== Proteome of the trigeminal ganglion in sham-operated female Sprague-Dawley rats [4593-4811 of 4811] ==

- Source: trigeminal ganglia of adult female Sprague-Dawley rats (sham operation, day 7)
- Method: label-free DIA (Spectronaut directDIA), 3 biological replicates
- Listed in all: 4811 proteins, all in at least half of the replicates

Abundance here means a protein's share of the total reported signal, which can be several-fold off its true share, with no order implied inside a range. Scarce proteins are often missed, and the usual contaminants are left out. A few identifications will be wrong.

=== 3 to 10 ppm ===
- A0A0G2K736
- A0A8I5ZWU0
- Abca1 – P-type phospholipid transporter
- Acsm5 – Acyl-coenzyme A synthetase ACSM5, mitochondrial
- Adamts4 – A disintegrin and metalloproteinase with thrombospondin motifs 4
- Adcy8 – Adenylate cyclase type 8
- Adgrl1 – Adhesion G protein-coupled receptor L1
- Akap6 – A-kinase anchor protein 6
- Akr1c15 – Aldo-keto reductase family 1 member C15
- Akt2 – RAC-beta serine/threonine-protein kinase
- Ankib1 – Ankyrin repeat and IBR domain-containing protein 1
- Ankrd17 – Ankyrin repeat domain-containing protein 17
- Ankrd28 – Serine/threonine-protein phosphatase 6 regulatory ankyrin repeat subunit A
- Ankrd50 – Ankyrin repeat domain containing 50
- Ano8 – Anoctamin
- Ap5z1 – Adaptor related protein complex 5 subunit zeta 1
- Arhgap31 – Rho GTPase activating protein 31
- Arhgef11 – Rho guanine nucleotide exchange factor 11
- Arid1a – AT-rich interaction domain 1A
- Arl2bp – ADP-ribosylation factor-like protein 2-binding protein
- Armc9 – LisH domain-containing protein ARMC9
- Armcx2 – Armadillo repeat containing, X-linked 2
- Arrb2 – Beta-arrestin-2
- Aspn – Asporin
- Bmp2k – BMP-2 inducible kinase
- C1qb – Complement C1q subcomponent subunit B
- C9h2orf88 – Small membrane A-kinase anchor protein
- Cacnb1 – Voltage-dependent L-type calcium channel subunit beta-1
- Carns1 – Carnosine synthase 1
- Cdc73 – Parafibromin
- Cds1 – Phosphatidate cytidylyltransferase 1
- Cep41 – Centrosomal protein of 41 kDa
- Clgn – Calmegin
- Cnst – Consortin, connexin sorting protein
- Cog6 – Conserved oligomeric Golgi complex subunit 6
- Col5a2 – Collagen type V alpha 2 chain
- Coq7 – NADPH-dependent 3-demethoxyubiquinone 3-hydroxylase, mitochondrial
- Cttnbp2 – Cortactin-binding protein 2
- Cyp7b1 – 25-hydroxycholesterol 7-alpha-hydroxylase
- Dagla – Diacylglycerol lipase-alpha
- Dalrd3 – DALR anticodon-binding domain-containing protein 3
- Dennd4c – DENN domain containing 4C
- Dgat1 – O-acyltransferase
- Dnajc16 – DnaJ homolog subfamily C member 16
- Dvl1 – Segment polarity protein dishevelled homolog DVL-1
- Efemp2 – EGF containing fibulin extracellular matrix protein 2
- Elapor2 – Endosome-lysosome associated apoptosis and autophagy regulator family member 2
- Exosc2 – Exosome complex component RRP4
- F11r – Junctional adhesion molecule A
- Fat1 – FAT atypical cadherin 1
- Ferry3 – FERRY endosomal RAB5 effector complex subunit 3
- Fkbp11 – peptidylprolyl isomerase
- Fmnl1 – Formin-like 1
- Fmo3 – Flavin-containing monooxygenase 3
- Frmd4a – FERM domain containing 4A
- Gabrb2 – Gamma-aminobutyric acid receptor subunit beta-2
- Gad2 – Glutamate decarboxylase 2
- Galnt1 – Polypeptide N-acetylgalactosaminyltransferase 1
- Gas2l3 – Growth arrest-specific 2 like 3
- Gatad2a – GATA zinc finger domain containing 2A
- Gne – Bifunctional UDP-N-acetylglucosamine 2-epimerase/N-acetylmannosamine kinase
- Gpc4 – Glypican 4
- Gpc5 – Glypican 5
- Gramd4 – GRAM domain-containing protein 4
- Gria4 – Glutamate receptor 4
- Gtf3c3 – General transcription factor IIIC subunit 3
- Gtf3c5 – General transcription factor 3C polypeptide 5
- Hcn4 – Potassium/sodium hyperpolarization-activated cyclic nucleotide-gated channel 4
- Hpd – 4-hydroxyphenylpyruvate dioxygenase
- Hpf1 – Histone PARylation factor 1
- Hs2st1 – Heparan sulfate 2-O-sulfotransferase 1
- Ifi47 – Interferon gamma inducible protein 47
- Ift122 – Intraflagellar transport protein 122 homolog
- Igsf11 – Immunoglobulin superfamily member 11
- Insr – Insulin receptor
- Ints1 – Integrator complex subunit 1
- Irs2 – Insulin receptor substrate 2
- Jph4 – Junctophilin-4
- Kank1 – KN motif and ankyrin repeat domains 1
- Kcnab1 – Voltage-gated potassium channel subunit beta-1
- Lcat – Phosphatidylcholine-sterol acyltransferase
- Lipo1 – Lipase
- Lrrc8d – Volume-regulated anion channel subunit LRRC8D
- Ly6h – DNA topoisomerase I mitochondrial
- Maea – E3 ubiquitin-protein transferase MAEA
- Map4k3 – Mitogen-activated protein kinase kinase kinase kinase 3
- Mark4 – non-specific serine/threonine protein kinase
- Mb – Myoglobin
- Mcat – Malonyl-CoA-acyl carrier protein transacylase
- Mcfd2 – Multiple coagulation factor deficiency protein 2 homolog
- Mcm3ap – Germinal-center associated nuclear protein
- Megf10 – Multiple epidermal growth factor-like domains protein 10
- Mfap1al1 – Microfibrillar-associated protein 1A like 1
- Mmaa – Metabolism of cobalamin associated A
- Mmgt1 – ER membrane protein complex subunit 5
- Morf4l1 – Mortality factor 4-like protein 1
- Mpo – Myeloperoxidase
- Mpp3 – MAGUK p55 subfamily member 3
- Mrc2 – C-type mannose receptor 2
- Mrps11 – Mitochondrial ribosomal protein S11
- Mrps2 – Mitochondrial ribosomal protein S2
- Mtcl2 – Microtubule crosslinking factor 2
- Mtmr12 – Myotubularin-related protein 12
- Nat10 – RNA cytidine acetyltransferase
- Ndc1 – Nucleoporin NDC1
- Nelfa – Negative elongation factor complex member A
- Nemf – Ribosome quality control complex subunit NEMF
- Ngp – Neutrophilic granule protein
- Nmd3 – 60S ribosomal export protein NMD3
- Nme7 – Nucleoside diphosphate kinase homolog 7
- Notch2 – Neurogenic locus notch homolog protein 2
- Nup58 – Nucleoporin p58/p45
- P0CD96 – Overexpressed in colon carcinoma 1 protein homolog
- Pam – Peptidylglycine alpha-amidating monooxygenase
- Pclo – Protein piccolo
- Pde1a – Phosphodiesterase
- Pde2a – cGMP-dependent 3',5'-cyclic phosphodiesterase
- Pde4dip – Myomegalin
- Phactr4 – Phosphatase and actin regulator 4
- Phex – Phosphate regulating endopeptidase X-linked
- Phka1 – Phosphorylase b kinase regulatory subunit alpha, skeletal muscle isoform
- Pik3c2a – Phosphatidylinositol 4-phosphate 3-kinase C2 domain-containing subunit alpha
- Plbd1 – Phospholipase B-like 1
- Pld2 – Phospholipase D2
- Plekhf2 – Pleckstrin homology domain-containing family F member 2
- Pm20d2 – Xaa-Arg dipeptidase
- Ppfibp2 – PPFIA binding protein 2
- Ppp1r9a – Protein phosphatase 1, regulatory subunit 9A
- Prcc – Proline rich mitotic checkpoint control factor
- Prcp – Lysosomal Pro-X carboxypeptidase
- Prkcg – Protein kinase C gamma type
- Prmt7 – Protein arginine N-methyltransferase 7
- Psmg3 – Proteasome assembly chaperone 3
- Ptpn12 – Tyrosine-protein phosphatase non-receptor type 12
- Ptrh2 – peptidyl-tRNA hydrolase
- Pvr – PVR cell adhesion molecule
- Pycard – PYD and CARD domain containing
- Qrsl1 – Glutamyl-tRNA(Gln) amidotransferase subunit A, mitochondrial
- Rab3b – Ras-related protein Rab-3B
- Rbm15 – RNA-binding protein 15
- Rbm5 – RNA-binding protein 5
- Rell1 – RELT-like 1
- Retreg3 – Fam134c protein
- Ric1 – Protein RIC1 homolog
- Rictor – RPTOR independent companion of MTOR, complex 2
- Robo1 – Roundabout homolog 1
- Rrm1 – Ribonucleoside-diphosphate reductase
- Rsl1d1 – Ribosomal L1 domain-containing protein 1
- Rtkn2 – Rhotekin 2
- S100a8 – Protein S100-A8
- Sars2 – Serine--tRNA ligase, mitochondrial
- Scg5 – Neuroendocrine protein 7B2
- Sdf4 – 45 kDa calcium-binding protein
- Sdk2 – Sidekick cell adhesion molecule 2
- Sec24d – SEC24 homolog D, COPII coat complex component
- Sema6d – Semaphorin 6D
- Shc4 – SHC adaptor protein 4
- Sin3a – Paired amphipathic helix protein Sin3a
- Slc12a7 – Solute carrier family 12 member 7
- Slc13a4 – Solute carrier family 13 member 4
- Slc39a12 – Zinc transporter ZIP12
- Smarcd1 – SWI/SNF related, matrix associated, actin dependent regulator of chromatin, subfamily d, member 1
- Smpx – Small muscular protein
- Snx8 – Sorting nexin-8
- Sorcs1 – VPS10 domain-containing receptor SorCS1
- Spta1 – Spectrin alpha chain, erythrocytic 1
- Sptbn5 – Spectrin, beta, non-erythrocytic 5
- Stom – Stomatin
- Stx5 – Syntaxin-5
- Stxbp4 – Syntaxin binding protein 4
- Sync – Syncoilin, intermediate filament protein
- Synpo2 – Synaptopodin-2
- Synrg – Synergin gamma
- Tap2 – Antigen peptide transporter 2
- Tatdn3 – TatD DNase domain containing 3
- Tbc1d19 – TBC1 domain family, member 19
- Tceal6 – Transcription elongation factor A like 3
- Tcirg1 – V-type proton ATPase subunit a
- Tgfa – Protransforming growth factor alpha
- Tgfbrap1 – Transforming growth factor, beta receptor associated protein 1
- Thnsl1 – Threonine synthase-like 1
- Tle3 – Transducin-like enhancer protein 3
- Tle5 – TLE family member 5
- Tmem163 – Transmembrane protein 163
- Tmem165 – Putative divalent cation/proton antiporter TMEM165
- Tmem62 – Transmembrane protein 62
- Tmem63b – Transmembrane protein 63B
- Tmem87b – Transmembrane protein 87B
- Tnfaip8l2 – Tumor necrosis factor alpha-induced protein 8-like protein 2
- Tnk2 – Activated CDC42 kinase 1
- Tp53bp2 – Tumor protein p53 binding protein, 2
- Tradd – Tumor necrosis factor receptor type 1-associated DEATH domain protein
- Trappc6b – Trafficking protein particle complex subunit 6B
- Trim32 – E3 ubiquitin-protein ligase TRIM32
- Trim9 – E3 ubiquitin-protein ligase TRIM9
- Tsc1 – Hamartin
- Ttyh3 – Protein tweety homolog
- Txlna – Taxilin alpha
- Upf2 – UPF2, regulator of nonsense mediated mRNA decay
- Usp30 – Ubiquitin carboxyl-terminal hydrolase 30
- Usp32 – Ubiquitin carboxyl-terminal hydrolase 32
- Usp40 – ubiquitinyl hydrolase 1
- Vps26c – VPS26 endosomal protein sorting factor C
- Vsig8 – V-set and immunoglobulin domain containing 8
- Zc3h14 – Zinc finger CCCH domain-containing protein 14
- Zc3h7b – Zinc finger CCCH-type containing 7B

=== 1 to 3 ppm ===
- Atp2a1 – Sarcoplasmic/endoplasmic reticulum calcium ATPase 1
- Bin2 – Bridging integrator 2
- C4bpa – C4b-binding protein alpha chain
- Csrp2 – Cysteine and glycine-rich protein 2
- Dnmt1 – DNA (cytosine-5)-methyltransferase 1
- Nelfe – Negative elongation factor E
- Rfc3 – Replication factor C subunit 3
- Secisbp2l – SECIS binding protein 2-like
- Slc4a10 – Sodium-driven chloride bicarbonate exchanger
- Tex10 – Testis expressed 10

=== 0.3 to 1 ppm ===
- Adck5 – AarF domain containing kinase 5
- Mt3 – Metallothionein-3
- Myl1 – Myosin light chain 1/3, skeletal muscle isoform